# Eif3b – Eukaryotic translation initiation factor 3 subunit B, Rattus norvegicus [Q4G061]

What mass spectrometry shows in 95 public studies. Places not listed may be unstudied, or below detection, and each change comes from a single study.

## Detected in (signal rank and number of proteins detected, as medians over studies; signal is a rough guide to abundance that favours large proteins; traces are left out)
  heart primordium: no. 170 of 7200 (1 study)
  primitive heart tube: no. 240 of 7100 (1 study)
  astrocytes: no. 230 of 3700 (1 study)
  RCS cells: no. 250 of 3400 (1 study)
  INS-1 832/13 cells: no. 280 of 3200 (1 study)
  INS-1 cells: no. 360 of 5000 (1 study)
  C6 cells: no. 190 of 1300 (1 study)
  NR8383 macrophages: no. 200 of 1300 (1 study)
  thymus: no. 400 of 3800 (1 study)
  prostate: no. 420 of 3900 (1 study)
  PC12 cells: no. 420 of 3600 (3 studies, 190 to 460)
  INS-1E cells: no. 560 of 6300 (2 studies, 310 to 810)
  cardiomyocyte-neuron co-culture: no. 360 of 2500 (1 study)
  NR8383 cells: no. 450 of 3700 (2 studies, 200 to 700)
  cultured neuronal cells: no. 590 of 6300 (1 study)
  oligodendrocyte precursor cells: no. 440 of 3400 (1 study)
  ovary: no. 380 of 2400 (1 study)
  biotube graft: no. 350 of 1600 (1 study)
  neurointermediate lobe of pituitary: no. 760 of 7400 (2 studies, 740 to 780)
  lateral septum: no. 550 of 3800 (1 study)
  cortical neurons: no. 610 of 3300 (2 studies, 390 to 820)
  submandibular gland: no. 730 of 4700 (1 study)
  cardiac fibroblasts: no. 610 of 2800 (1 study)
  left atrium: no. 870 of 5600 (1 study)
  R28 cells: no. 780 of 4200 (1 study)
  left ventricle: no. 890 of 5400 (1 study)
  right ventricle: no. 920 of 5300 (1 study)
  cardiomyocytes: no. 770 of 3500 (4 studies, 300 to 1300)
  right atrium: no. 1000 of 5700 (1 study)
  testis: no. 810 of 3000 (4 studies, 800 to 910)
  bone marrow mesenchymal stromal cells: no. 1300 of 7300 (1 study)
  heart ventricle: no. 720 of 2100 (1 study)
  lung: no. 1100 of 5100 (3 studies, 1100 to 1500)
  medial amygdala: no. 1100 of 4500 (1 study)
  primary hepatocytes: no. 790 of 2200 (1 study)
  frontal cortex: no. 1300 of 5800 (2 studies, 830 to 1900)
  medial prefrontal cortex: no. 1200 of 4500 (1 study)
  glomerulus: no. 1400 of 6200 (1 study)
  spermatids: no. 1200 of 4200 (1 study)
  heart left ventricle: no. 1100 of 3300 (4 studies, 540 to 1400)
  heart: no. 1300 of 4300 (8 studies, middle half 870 to 1500)
  kidney: no. 1200 of 4000 (6 studies, 1100 to 1400)
  neocortex: no. 1100 of 3300 (1 study)
  spleen: no. 1000 of 2600 (1 study)
  spermatocytes: no. 1300 of 4300 (1 study)
  hippocampus: no. 1400 of 4600 (8 studies, middle half 1100 to 1600)
  skeletal muscle: no. 1000 of 2600 (2 studies, 1000 to 1100)
  liver: no. 1200 of 3000 (14 studies, middle half 950 to 1200)
  colon: no. 920 of 1800 (1 study)
  atrial cardiomyocytes: no. 1400 of 4400 (1 study)
  cerebrospinal fluid: no. 690 of 990 (1 study)
  cerebral cortex: no. 1400 of 3900 (1 study)
  trigeminal ganglion: no. 1600 of 4800 (1 study)
  kidney tubules: no. 1800 of 5900 (1 study)
  spinal cord: no. 1800 of 5500 (4 studies, 1300 to 2400)
  brain: no. 1500 of 3200 (9 studies, middle half 1200 to 1600)
  Sertoli cells: no. 1700 of 4400 (1 study)
  cerebellum molecular layer: no. 2000 of 5100 (1 study)
  cerebellar white matter: no. 2000 of 4900 (1 study)
  nucleus accumbens: no. 2800 of 5900 (2 studies, 1300 to 4400)

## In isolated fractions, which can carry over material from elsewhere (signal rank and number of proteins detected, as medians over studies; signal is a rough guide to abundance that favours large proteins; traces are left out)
  PC12 cells, culture medium: no. 150 of 1900 (1 study)
  INS-1E cells, membranes: no. 510 of 9300 (1 study)
  INS-1E cells, cytoplasm: no. 680 of 6800 (1 study)
  cultured neuronal cells, culture medium: no. 470 of 2900 (1 study)
  L6 myoblasts, membranes: no. 760 of 6200 (1 study)
  juxtamedullary renal cortex, depleted of abundant proteins: no. 420 of 1500 (1 study)
  INS-1E cells, nucleus: no. 1100 of 9300 (1 study)
  frontal cortex, synaptosomes: no. 1500 of 6700 (1 study)

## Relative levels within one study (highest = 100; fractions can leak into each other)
  testis 100, liver 53, spleen 52, lung 51, down to heart 25

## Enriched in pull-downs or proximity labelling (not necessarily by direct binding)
  streptavidin pull-downs from adult rat cardiomyocytes expressing Cavβ2b-V5-APEX2, treated with biotin-phenol; biotinylated (+H2O2) vs non-activated (-H2O2) Cavβ2b-APEX2 pull-down: quantified only in with H2O2 (n=3)

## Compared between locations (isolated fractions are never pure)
  femoral bone tissue of rats; defect callus with scaffold vs contralateral bone, diabetic rats, 21 days: 1.4-fold lower (n=4)
  Rattus norvegicus; testis vs liver: 1.6-fold higher (n=3)